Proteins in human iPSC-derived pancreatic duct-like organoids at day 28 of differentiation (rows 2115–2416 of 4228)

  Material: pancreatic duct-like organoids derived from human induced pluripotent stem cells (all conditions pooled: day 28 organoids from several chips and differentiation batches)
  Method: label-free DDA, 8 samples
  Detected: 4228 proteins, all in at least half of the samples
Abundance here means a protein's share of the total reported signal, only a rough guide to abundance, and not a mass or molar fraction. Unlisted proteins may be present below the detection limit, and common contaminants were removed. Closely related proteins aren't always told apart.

Symbol	Name	Share (ppm)
VRK1	Serine/threonine-protein kinase VRK1	46
SNX4	Sorting nexin-4	46
NDUFA3	NADH dehydrogenase [ubiquinone] 1 alpha subcomplex subunit 3	46
TXLNA	Alpha-taxilin	46
TUBB2A	Tubulin beta-2A chain	46
COL3A1	Collagen alpha-1(III) chain	46
ISOC2	Isochorismatase domain-containing protein 2	46
TCOF1	Treacle protein	46
MEAF6	Chromatin modification-related protein MEAF6	46
MAIP1	m-AAA protease-interacting protein 1, mitochondrial	45
AP1G2	AP-1 complex subunit gamma-like 2	45
CSTF3	Cleavage stimulation factor subunit 3	45
SEH1L	Nucleoporin SEH1	45
DUT	Deoxyuridine 5'-triphosphate nucleotidohydrolase, mitochondrial	45
ZNF207	BUB3-interacting and GLEBS motif-containing protein ZNF207	45
ATP2B4	Plasma membrane calcium-transporting ATPase 4	45
H1-1	Histone H1.1	45
EIF5B	Eukaryotic translation initiation factor 5B	45
ETFDH	Electron transfer flavoprotein-ubiquinone oxidoreductase, mitochondrial	45
KPNA6	Importin subunit alpha-7	45
MYO18A	Unconventional myosin-XVIIIa	45
LRRC1	Leucine-rich repeat-containing protein 1	45
DNMT3A	DNA (cytosine-5)-methyltransferase 3A	45
GMPPA	Mannose-1-phosphate guanylyltransferase regulatory subunit alpha	45
RPL36	Large ribosomal subunit protein eL36	45
CDIPT	CDP-diacylglycerol--inositol 3-phosphatidyltransferase	45
NADK2	NAD kinase 2, mitochondrial	45
TFAM	Transcription factor A, mitochondrial	45
EMC3	ER membrane protein complex subunit 3	45
MRPS21	Small ribosomal subunit protein bS21m	45
KLC3	Kinesin light chain 3	44
MAPRE2	Microtubule-associated protein RP/EB family member 2	44
GNAI1	Guanine nucleotide-binding protein G(i) subunit alpha-1	44
RTCA	RNA 3'-terminal phosphate cyclase	44
NDUFB6	NADH dehydrogenase [ubiquinone] 1 beta subcomplex subunit 6	44
LAMC2	Laminin subunit gamma-2	44
CRYL1	Lambda-crystallin homolog	44
NT5C	5'(3')-deoxyribonucleotidase, cytosolic type	44
RHPN2	Rhophilin-2	44
ANK3	Ankyrin-3	44
FMR1	Fragile X messenger ribonucleoprotein 1	44
NAA10	N-alpha-acetyltransferase 10	44
RAB3D	Ras-related protein Rab-3D	44
IMPA1	Inositol monophosphatase 1	44
PDS5A	Sister chromatid cohesion protein PDS5 homolog A	44
THOC6	THO complex subunit 6	44
TMEM245	Transmembrane protein 245	44
TMT1B	Thiol S-methyltransferase TMT1B	44
HMGN1	Non-histone chromosomal protein HMG-14	43
PLIN2	Perilipin-2	43
SRRM2	Serine/arginine repetitive matrix protein 2	43
GAR1	H/ACA ribonucleoprotein complex subunit 1	43
COX6B1	Cytochrome c oxidase subunit 6B1	43
VKORC1L1	Vitamin K epoxide reductase complex subunit 1-like protein 1	43
COL6A3	Collagen alpha-3(VI) chain	43
CPSF1	Cleavage and polyadenylation specificity factor subunit 1	43
PI4K2A	Phosphatidylinositol 4-kinase type 2-alpha	43
RHOT2	Mitochondrial Rho GTPase 2	43
ENY2	Transcription and mRNA export factor ENY2	43
DHRS4	Dehydrogenase/reductase SDR family member 4	43
PRPSAP1	Phosphoribosyl pyrophosphate synthase-associated protein 1	43
CSNK1A1	Casein kinase I isoform alpha	43
PRKACA	cAMP-dependent protein kinase catalytic subunit alpha	43
CNOT9	CCR4-NOT transcription complex subunit 9	43
EDF1	Endothelial differentiation-related factor 1	43
CDK1	Cyclin-dependent kinase 1	43
SEC63	Translocation protein SEC63 homolog	43
MTHFS	5-formyltetrahydrofolate cyclo-ligase	42
NEK9	Serine/threonine-protein kinase Nek9	42
MTA2	Metastasis-associated protein MTA2	42
DTD1	D-aminoacyl-tRNA deacylase 1	42
ITGA3	Integrin alpha-3	42
STX5	Syntaxin-5	42
TMEM106B	Transmembrane protein 106B	42
TMEM41A	Transmembrane protein 41A	42
DARS2	Aspartate--tRNA ligase, mitochondrial	42
NDUFA7	NADH dehydrogenase [ubiquinone] 1 alpha subcomplex subunit 7	42
LZTFL1	Leucine zipper transcription factor-like protein 1	42
ELOC	Elongin-C	42
BUD31	Protein BUD31 homolog	42
USP24	Ubiquitin carboxyl-terminal hydrolase 24	42
POLD1	DNA polymerase delta catalytic subunit	42
ABHD16A	Phosphatidylserine lipase ABHD16A	42
MYG1	MYG1 exonuclease	42
RAB9A	Ras-related protein Rab-9A	42
NUP88	Nuclear pore complex protein Nup88	41
ATP6AP1	V-type proton ATPase subunit S1	41
COPS8	COP9 signalosome complex subunit 8	41
GPHN	Gephyrin	41
PURB	Transcriptional regulator protein Pur-beta	41
HMGA1	High mobility group protein HMG-I/HMG-Y	41
LAMTOR3	Ragulator complex protein LAMTOR3	41
MRPL11	Large ribosomal subunit protein uL11m	41
U2SURP	U2 snRNP-associated SURP motif-containing protein	41
GMPR2	GMP reductase 2	41
SULT1A4	Sulfotransferase 1A4	41
SH3GLB1	Endophilin-B1	41
YIPF5	Protein YIPF5	41
LCMT1	Leucine carboxyl methyltransferase 1	41
TBC1D5	TBC1 domain family member 5	41
NUCB2	Nucleobindin-2	41
REXO2	Oligoribonuclease, mitochondrial	41
SRM	Spermidine synthase	40
SEC24B	Protein transport protein Sec24B	40
CD46	Membrane cofactor protein	40
HSD17B2	17-beta-hydroxysteroid dehydrogenase type 2	40
STIM1	Stromal interaction molecule 1	40
ACSS3	Acyl-CoA synthetase short-chain family member 3, mitochondrial	40
USP39	Ubiquitin carboxyl-terminal hydrolase 39	40
DHTKD1	2-oxoadipate dehydrogenase complex component E1	40
DPM3	Dolichol-phosphate mannosyltransferase subunit 3	40
SULT1C2	Sulfotransferase 1C2	40
KIF2A	Kinesin-like protein KIF2A	40
DENR	Density-regulated protein	40
SUPT5H	Transcription elongation factor SPT5	40
DNASE2	Deoxyribonuclease-2-alpha	40
RAP1A	Ras-related protein Rap-1A	40
OS9	Protein OS-9	40
SVIL	Supervillin	40
ARHGAP35	Rho GTPase-activating protein 35	40
RBM47	RNA-binding protein 47	40
FOXK1	Forkhead box protein K1	40
VPS33A	Vacuolar protein sorting-associated protein 33A	40
SPTLC2	Serine palmitoyltransferase 2	40
ERGIC3	Endoplasmic reticulum-Golgi intermediate compartment protein 3	40
MEIS1	Homeobox protein Meis1	40
TOLLIP	Toll-interacting protein	40
MEAK7	MTOR-associated protein MEAK7	40
CBX1	Chromobox protein homolog 1	40
RBM10	RNA-binding protein 10	40
PTPRA	Receptor-type tyrosine-protein phosphatase alpha	40
GOLIM4	Golgi integral membrane protein 4	40
YARS2	Tyrosine--tRNA ligase, mitochondrial	40
TRAM1	Translocating chain-associated membrane protein 1	40
PRPSAP2	Phosphoribosyl pyrophosphate synthase-associated protein 2	40
PPIF	Peptidyl-prolyl cis-trans isomerase F, mitochondrial	39
HEBP2	Heme-binding protein 2	39
UBTF	Nucleolar transcription factor 1	39
LAMB2	Laminin subunit beta-2	39
HSPBP1	Hsp70-binding protein 1	39
PPM1A	Protein phosphatase 1A	39
CHMP1A	Charged multivesicular body protein 1a	39
POLDIP3	Polymerase delta-interacting protein 3	39
NDUFB1	NADH dehydrogenase [ubiquinone] 1 beta subcomplex subunit 1	39
GNA11	Guanine nucleotide-binding protein subunit alpha-11	39
FSTL1	Follistatin-related protein 1	39
SCD	Stearoyl-CoA desaturase	39
MTCH1	Mitochondrial carrier homolog 1	39
TMEM126A	Transmembrane protein 126A	39
APOO	MICOS complex subunit MIC26	39
NUDT2	Bis(5'-nucleosyl)-tetraphosphatase [asymmetrical]	39
AMY1A	Alpha-amylase 1	39
TM7SF2	Delta(14)-sterol reductase TM7SF2	39
PIK3AP1	Phosphoinositide 3-kinase adapter protein 1	39
PCYT1A	Choline-phosphate cytidylyltransferase A	39
MARCHF5	E3 ubiquitin-protein ligase MARCHF5	39
POLDIP2	Polymerase delta-interacting protein 2	39
ROCK2	Rho-associated protein kinase 2	39
SLC37A4	Glucose-6-phosphate exchanger SLC37A4	38
PDP1	[Pyruvate dehydrogenase [acetyl-transferring]]-phosphatase 1, mitochondrial	38
CBR4	3-oxoacyl-[acyl-carrier-protein] reductase	38
DCPS	m7GpppX diphosphatase	38
HSPA13	Heat shock 70 kDa protein 13	38
MBOAT7	Membrane-bound acylglycerophosphatidylinositol O-acyltransferase MBOAT7	38
MRPL37	Large ribosomal subunit protein mL37	38
GSTA4	Glutathione S-transferase A4	38
TBL2	Transducin beta-like protein 2	38
DIS3L2	DIS3-like exonuclease 2	38
PLGRKT	Plasminogen receptor (KT)	38
LPCAT3	Lysophospholipid acyltransferase 5	38
ASPSCR1	Tether containing UBX domain for GLUT4	38
PPP1R8	Nuclear inhibitor of protein phosphatase 1	38
DLG1	Disks large homolog 1	38
MMAB	Corrinoid adenosyltransferase MMAB	38
OVCA2	Esterase OVCA2	38
SNRPF	Small nuclear ribonucleoprotein F	38
WDR5	WD repeat-containing protein 5	38
HTRA2	Serine protease HTRA2, mitochondrial	38
ATP6V1F	V-type proton ATPase subunit F	38
NUP58	Nucleoporin p58/p45	38
NDUFA11	NADH dehydrogenase [ubiquinone] 1 alpha subcomplex subunit 11	38
DIS3	Exosome complex exonuclease RRP44	38
SUMO1	Small ubiquitin-related modifier 1	38
MVK	Mevalonate kinase	38
S100A4	Protein S100-A4	38
KIAA1217	Sickle tail protein homolog	38
NOTCH3	Neurogenic locus notch homolog protein 3	38
CDC73	Parafibromin	37
GUK1	Guanylate kinase	37
MYO5B	Unconventional myosin-Vb	37
RFC3	Replication factor C subunit 3	37
STUB1	E3 ubiquitin-protein ligase CHIP	37
CNTN1	Contactin-1	37
PDE5A	cGMP-specific 3',5'-cyclic phosphodiesterase	37
LNPK	Endoplasmic reticulum junction formation protein lunapark	37
GOLPH3	Golgi phosphoprotein 3	37
SCYL1	N-terminal kinase-like protein	37
MBNL2	Muscleblind-like protein 2	37
GHITM	Growth hormone-inducible transmembrane protein	37
RALA	Ras-related protein Ral-A	37
CST3	Cystatin-C	37
LSM7	U6 snRNA-associated Sm-like protein LSm7	37
BRI3BP	BRI3-binding protein	37
ARG2	Arginase-2, mitochondrial	36
ARRB1	Beta-arrestin-1	36
BCL2L1	Bcl-2-like protein 1	36
MRPL24	Large ribosomal subunit protein uL24m	36
GYS1	Glycogen [starch] synthase, muscle	36
BAZ1B	Tyrosine-protein kinase BAZ1B	36
PRPF3	U4/U6 small nuclear ribonucleoprotein Prp3	36
VAV2	Guanine nucleotide exchange factor VAV2	36
BRK1	Protein BRICK1	36
ATL2	Atlastin-2	36
SLC7A5	Large neutral amino acids transporter small subunit 1	36
MYO1E	Unconventional myosin-Ie	36
TBC1D13	TBC1 domain family member 13	36
GOPC	Golgi-associated PDZ and coiled-coil motif-containing protein	36
PTRHD1	Putative peptidyl-tRNA hydrolase PTRHD1	36
SNX3	Sorting nexin-3	36
DHX36	ATP-dependent DNA/RNA helicase DHX36	36
UBE2Z	Ubiquitin-conjugating enzyme E2 Z	36
MRPL4	Large ribosomal subunit protein uL4m	36
PTPN1	Tyrosine-protein phosphatase non-receptor type 1	36
GLUD2	Glutamate dehydrogenase 2, mitochondrial	36
RAB22A	Ras-related protein Rab-22A	36
RANBP6	Ran-binding protein 6	35
IGSF3	Immunoglobulin superfamily member 3	35
QRICH1	Transcriptional regulator QRICH1	35
DNAJC7	DnaJ homolog subfamily C member 7	35
PPP4R2	Serine/threonine-protein phosphatase 4 regulatory subunit 2	35
GPR107	Protein GPR107	35
SF3B5	Splicing factor 3B subunit 5	35
MAL2	Protein MAL2	35
EIF2B5	Translation initiation factor eIF2B subunit epsilon	35
MRPL28	Large ribosomal subunit protein bL28m	35
AMPD2	AMP deaminase 2	35
PLA2G4E	Cytosolic phospholipase A2 epsilon	35
ABCC1	Multidrug resistance-associated protein 1	35
NEDD8	Ubiquitin-like protein NEDD8	35
ACTR1B	Beta-centractin	35
MMGT1	ER membrane protein complex subunit 5	35
STXBP3	Syntaxin-binding protein 3	35
HSPA4L	Heat shock 70 kDa protein 4L	35
DLGAP4	Disks large-associated protein 4	35
TRIP10	Cdc42-interacting protein 4	35
GET4	Golgi to ER traffic protein 4 homolog	35
TSPAN14	Tetraspanin-14	34
ZW10	Centromere/kinetochore protein zw10 homolog	34
CHCHD6	MICOS complex subunit MIC25	34
FOLR1	Folate receptor alpha	34
NRM	Nurim	34
TXNDC17	Thioredoxin domain-containing protein 17	34
LSR	Lipolysis-stimulated lipoprotein receptor	34
SLC35B2	Adenosine 3'-phospho 5'-phosphosulfate transporter 1	34
RBM17	Splicing factor 45	34
XRCC4	DNA repair protein XRCC4	34
L2HGDH	L-2-hydroxyglutarate dehydrogenase, mitochondrial	34
RAB11FIP1	Rab11 family-interacting protein 1	34
UFC1	Ubiquitin-fold modifier-conjugating enzyme 1	34
HKDC1	Hexokinase HKDC1	34
MRPS18B	Small ribosomal subunit protein mS40	34
ALDH5A1	Succinate-semialdehyde dehydrogenase, mitochondrial	34
ASH2L	Set1/Ash2 histone methyltransferase complex subunit ASH2	34
QNG1	Queuosine 5'-phosphate N-glycosylase/hydrolase	34
MFF	Mitochondrial fission factor	34
MPC2	Mitochondrial pyruvate carrier 2	34
GCLC	Glutamate--cysteine ligase catalytic subunit	34
ACP3	Prostatic acid phosphatase	34
PIGR	Polymeric immunoglobulin receptor	34
GPRC5C	G-protein coupled receptor family C group 5 member C	34
EIF2B4	Translation initiation factor eIF2B subunit delta	34
SLC15A1	Solute carrier family 15 member 1	34
SKIC2	Superkiller complex protein 2	34
WDR77	Methylosome protein WDR77	34
IWS1	Protein IWS1 homolog	34
ADNP	Activity-dependent neuroprotector homeobox protein	34
EXOSC7	Exosome complex component RRP42	33
CUL4A	Cullin-4A	33
PIN1	Peptidyl-prolyl cis-trans isomerase NIMA-interacting 1	33
IGBP1	Immunoglobulin-binding protein 1	33
IRF3	Interferon regulatory factor 3	33
PPP2R5E	Serine/threonine-protein phosphatase 2A 56 kDa regulatory subunit epsilon isoform	33
CDC42BPB	Serine/threonine-protein kinase MRCK beta	33
CFL2	Cofilin-2	33
SLC16A1	Monocarboxylate transporter 1	33
GDAP1	Ganglioside-induced differentiation-associated protein 1	33
MCCC1	Methylcrotonoyl-CoA carboxylase subunit alpha, mitochondrial	33
HSD17B8	(3R)-3-hydroxyacyl-CoA dehydrogenase	33
CHDH	Choline dehydrogenase, mitochondrial	33
MME	Neprilysin	33
GLTP	Glycolipid transfer protein	33
MTHFD2	Bifunctional methylenetetrahydrofolate dehydrogenase/cyclohydrolase, mitochondrial	33
SCAMP3	Secretory carrier-associated membrane protein 3	33
LGMN	Legumain	33
VPS45	Vacuolar protein sorting-associated protein 45	33
WDR26	WD repeat-containing protein 26	33
SH3BGRL2	SH3 domain-binding glutamic acid-rich-like protein 2	33
SMAD4	Mothers against decapentaplegic homolog 4	33
PDAP1	28 kDa heat- and acid-stable phosphoprotein	33
YBX3	Y-box-binding protein 3	33
PSEN1	Presenilin-1	33
RAB3B	Ras-related protein Rab-3B	33